## Protein content of normal human tonsil collected at autopsy [1-199 of 2193]

Histologically normal tonsil taken at autopsy was pooled, digested with trypsin and profiled by label-free LC-MS/MS. Tonsils are lymphoid organs in the throat, densely populated by B and T lymphocytes and antibody-secreting plasma cells.

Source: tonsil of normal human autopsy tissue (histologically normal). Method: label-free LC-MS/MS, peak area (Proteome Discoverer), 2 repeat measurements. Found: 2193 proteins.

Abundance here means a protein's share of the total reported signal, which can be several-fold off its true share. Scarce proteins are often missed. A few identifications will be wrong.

ALB Albumin — 8%
HBB Hemoglobin subunit beta — 6.9%
HBD Hemoglobin subunit delta — 3.8%
HBA1 Hemoglobin subunit alpha — 3.5%
ACTB Actin, cytoplasmic 1 — 3.5%
ACTA2 Actin, aortic smooth muscle — 2.4%
POTEF POTE ankyrin domain family member F — 1.8%
IGHG1 Immunoglobulin heavy constant gamma 1 — 1.6%
H2BC1 Histone H2B type 1-A — 1.3%
H4C1 Histone H4 — 1.1%
TF Serotransferrin — 1%
H2AC20 Histone H2A type 2-C — 1%
POTEI POTE ankyrin domain family member I — 0.99%
APOA1 Apolipoprotein A-I — 0.97%
H2AC6 Histone H2A type 1-C — 0.94%
H2AC21 Histone H2A type 2-B — 0.93%
ACTBL2 Beta-actin-like protein 2 — 0.92%
IGKC Immunoglobulin kappa constant — 0.81%
POTEJ POTE ankyrin domain family member J — 0.74%
VIM Vimentin — 0.73%
IGHG3 Immunoglobulin heavy constant gamma 3 — 0.69%
H2AX Histone H2AX — 0.65%
IGHA1 Immunoglobulin heavy constant alpha 1 — 0.63%
H2AZ1 Histone H2A.Z — 0.63%
H2BC12 Histone H2B type 1-K — 0.53%
A2M Alpha-2-macroglobulin — 0.52%
IGHG4 Immunoglobulin heavy constant gamma 4 — 0.52%
ENO1 Alpha-enolase — 0.48%
H2BC26 Histone H2B type 3-B — 0.45%
HPX Hemopexin — 0.42%
H1-4 Histone H1.4 — 0.39%
H1-3 Histone H1.3 — 0.39%
FGG Fibrinogen gamma chain — 0.38%
GAPDH Glyceraldehyde-3-phosphate dehydrogenase — 0.36%
IGHG2 Immunoglobulin heavy constant gamma 2 — 0.35%
PRDX2 Peroxiredoxin-2 — 0.33%
SERPINA1 Alpha-1-antitrypsin — 0.29%
FGB Fibrinogen beta chain — 0.28%
PFN1 Profilin-1 — 0.28%
PRDX1 Peroxiredoxin-1 — 0.27%
IGLC2 Immunoglobulin lambda constant 2 — 0.27%
EEF1A1 Elongation factor 1-alpha 1 — 0.25%
DES Desmin — 0.25%
MIF Macrophage migration inhibitory factor — 0.23%
APOA2 Apolipoprotein A-II — 0.22%
LDHC L-lactate dehydrogenase C chain — 0.22%
IGLL5 Immunoglobulin lambda-like polypeptide 5 — 0.22%
HP Haptoglobin — 0.22%
ENO3 Beta-enolase — 0.21%
YWHAZ 14-3-3 protein zeta/delta — 0.2%
MYL11 Myosin regulatory light chain 11 — 0.2%
PKM Pyruvate kinase PKM — 0.2%
TUBA4A Tubulin alpha-4A chain — 0.19%
PPIA Peptidyl-prolyl cis-trans isomerase A — 0.19%
CKM Creatine kinase M-type — 0.19%
PGK1 Phosphoglycerate kinase 1 — 0.19%
MYH4 Myosin-4 — 0.19%
PRPH Peripherin — 0.18%
ENO2 Gamma-enolase — 0.18%
H1-1 Histone H1.1 — 0.18%
H1-6 Histone H1t — 0.18%
PZP Pregnancy zone protein — 0.18%
APOA4 Apolipoprotein A-IV — 0.18%
FGA Fibrinogen alpha chain — 0.17%
CA1 Carbonic anhydrase 1 — 0.17%
TPM2 Tropomyosin beta chain — 0.17%
TPM1 Tropomyosin alpha-1 chain — 0.17%
TPM3 Tropomyosin alpha-3 chain — 0.17%
TPM4 Tropomyosin alpha-4 chain — 0.17%
MYH3 Myosin-3 — 0.17%
MYL6B Myosin light chain 6B — 0.16%
TUBA3D Tubulin alpha-3D chain — 0.16%
TUBA1C Tubulin alpha-1C chain — 0.16%
TPI1 Triosephosphate isomerase — 0.16%
GSTP1 Glutathione S-transferase P — 0.16%
KRT79 Keratin, type II cytoskeletal 79 — 0.16%
GFAP Glial fibrillary acidic protein — 0.15%
MYH8 Myosin-8 — 0.15%
ATP5F1B ATP synthase F(1) complex subunit beta, mitochondrial — 0.15%
KRT85 Keratin, type II cuticular Hb5 — 0.15%, found in 1 of 2
COL6A3 Collagen alpha-3(VI) chain — 0.15%
LDHB L-lactate dehydrogenase B chain — 0.15%
HSP90B1 Endoplasmin — 0.14%
C3 Complement C3 — 0.14%
IGLC7 Immunoglobulin lambda constant 7 — 0.14%
TUBA8 Tubulin alpha-8 chain — 0.14%
ANXA2 Annexin A2 — 0.14%
COL6A1 Collagen alpha-1(VI) chain — 0.14%
HPR Haptoglobin-related protein — 0.14%
TUBB2A Tubulin beta-2A chain — 0.13%
TUBB Tubulin beta chain — 0.13%
TUBB4B Tubulin beta-4B chain — 0.13%
TUBB2B Tubulin beta-2B chain — 0.13%
ALDOA Fructose-bisphosphate aldolase A — 0.13%
PEBP1 Phosphatidylethanolamine-binding protein 1 — 0.13%
EEF1A2 Elongation factor 1-alpha 2 — 0.13%
YWHAE 14-3-3 protein epsilon — 0.13%
HSPA8 Heat shock cognate 71 kDa protein — 0.13%
MYH7 Myosin-7 — 0.13%
CP Ceruloplasmin — 0.13%
NEFM Neurofilament medium polypeptide — 0.13%
INA Alpha-internexin — 0.13%
GC Vitamin D-binding protein — 0.13%
MDH2 Malate dehydrogenase, mitochondrial — 0.13%
HSP90AB1 Heat shock protein HSP 90-beta — 0.12%
NEFL Neurofilament light polypeptide — 0.12%, found in 1 of 2
NEFH Neurofilament heavy polypeptide — 0.12%, found in 1 of 2
LDHA L-lactate dehydrogenase A chain — 0.12%
APOH Beta-2-glycoprotein 1 — 0.12%
KRT5 Keratin, type II cytoskeletal 5 — 0.12%
HSPA5 Endoplasmic reticulum chaperone BiP — 0.12%
HSPA1B Heat shock 70 kDa protein 1B — 0.12%
HSPA2 Heat shock-related 70 kDa protein 2 — 0.12%
C4A Complement C4-A — 0.12%
C4B Complement C4-B — 0.12%
COL6A2 Collagen alpha-2(VI) chain — 0.12%
KRT6A Keratin, type II cytoskeletal 6A — 0.11%
KRT6B Keratin, type II cytoskeletal 6B — 0.11%
HSPA6 Heat shock 70 kDa protein 6 — 0.11%
MYH6 Myosin-6 — 0.11%
HSPB1 Heat shock protein beta-1 — 0.11%
MDH1 Malate dehydrogenase, cytoplasmic — 0.11%
HSP90AA1 Heat shock protein HSP 90-alpha — 0.11%
HSPA1L Heat shock 70 kDa protein 1-like — 0.11%
KNG1 Kininogen-1 — 0.1%
MZB1 Marginal zone B- and B1-cell-specific protein — 0.1%
MYH13 Myosin-13 — 0.1%
PCBP1 Poly(rC)-binding protein 1 — 0.1%
ORM1 Alpha-1-acid glycoprotein 1 — 0.099%
TUBB4A Tubulin beta-4A chain — 0.095%
EEF2 Elongation factor 2 — 0.095%
MYL6 Myosin light polypeptide 6 — 0.095%
ANXA1 Annexin A1 — 0.094%
RAB13 Ras-related protein Rab-13 — 0.093%
AHNAK Neuroblast differentiation-associated protein AHNAK — 0.092%
ANXA6 Annexin A6 — 0.091%
TUBB3 Tubulin beta-3 chain — 0.091%
PGAM1 Phosphoglycerate mutase 1 — 0.09%
ACTN1 Alpha-actinin-1 — 0.089%
ACTN4 Alpha-actinin-4 — 0.088%
KRT2 Keratin, type II cytoskeletal 2 epidermal — 0.084%
ACTN2 Alpha-actinin-2 — 0.084%
FBN1 Fibrillin-1 — 0.084%
CAP1 Adenylyl cyclase-associated protein 1 — 0.083%
HNRNPD Heterogeneous nuclear ribonucleoprotein D0 — 0.08%
GSN Gelsolin — 0.079%
FABP5 Fatty acid-binding protein 5 — 0.079%
SOD1 Superoxide dismutase [Cu-Zn] — 0.078%
ITIH2 Inter-alpha-trypsin inhibitor heavy chain H2 — 0.078%
ARHGDIA Rho GDP-dissociation inhibitor 1 — 0.078%
HNRNPK Heterogeneous nuclear ribonucleoprotein K — 0.077%
ATP5F1A ATP synthase F(1) complex subunit alpha, mitochondrial — 0.076%
SFN 14-3-3 protein sigma — 0.076%
YWHAG 14-3-3 protein gamma — 0.076%
KRT8 Keratin, type II cytoskeletal 8 — 0.076%
KRT7 Keratin, type II cytoskeletal 7 — 0.076%
CALM2 Calmodulin-2 — 0.075%
PRELP Prolargin — 0.074%
TXNDC5 Thioredoxin domain-containing protein 5 — 0.074%
A1BG Alpha-1B-glycoprotein — 0.073%
AHSG Alpha-2-HS-glycoprotein — 0.072%
CLU Clusterin — 0.071%
LCP1 Plastin-2 — 0.07%
YWHAB 14-3-3 protein beta/alpha — 0.07%
HMGB1 High mobility group protein B1 — 0.07%
ARF4 ADP-ribosylation factor 4 — 0.07%
ADH1B All-trans-retinol dehydrogenase [NAD(+)] ADH1B — 0.069%
CLIC1 Chloride intracellular channel protein 1 — 0.068%
FLNA Filamin-A — 0.068%
CSTB Cystatin-B — 0.068%
ALDOC Fructose-bisphosphate aldolase C — 0.068%
HNRNPDL Heterogeneous nuclear ribonucleoprotein D-like — 0.067%
PKLR Pyruvate kinase PKLR — 0.065%, found in 1 of 2
YWHAQ 14-3-3 protein theta — 0.064%
COTL1 Coactosin-like protein — 0.063%
CFB Complement factor B — 0.063%
FHL1 Four and a half LIM domains protein 1 — 0.063%
APOC3 Apolipoprotein C-III — 0.062%
MYH16 Putative uncharacterized protein MYH16 — 0.06%
KRT4 Keratin, type II cytoskeletal 4 — 0.06%
PPIB Peptidyl-prolyl cis-trans isomerase B — 0.06%
PRDX6 Peroxiredoxin-6 — 0.06%
TMSB4X Thymosin beta-4 — 0.06%
ARHGDIB Rho GDP-dissociation inhibitor 2 — 0.06%
CAPZA1 F-actin-capping protein subunit alpha-1 — 0.059%
TALDO1 Transaldolase — 0.059%
LGALS1 Galectin-1 — 0.058%
YWHAH 14-3-3 protein eta — 0.058%
ADH1A Alcohol dehydrogenase 1A — 0.057%
GPI Glucose-6-phosphate isomerase — 0.057%
RAB35 Ras-related protein Rab-35 — 0.057%
RAB15 Ras-related protein Rab-15 — 0.057%
PGK2 Phosphoglycerate kinase 2 — 0.057%
S100A6 Protein S100-A6 — 0.054%
CORO1A Coronin-1A — 0.054%
KRT13 Keratin, type I cytoskeletal 13 — 0.053%
RPS3 Small ribosomal subunit protein uS3 — 0.053%
SPRR3 Small proline-rich protein 3 — 0.051%
H3-3A Histone H3.3 — 0.051%

Histones and many immunoglobulin chains rank high, consistent with densely packed lymphocytes and plasma cells. Plasma proteins such as albumin, fibrinogen and alpha-2-macroglobulin reflect the blood content. The two replicates are repeat runs of one pooled sample, not separate individuals.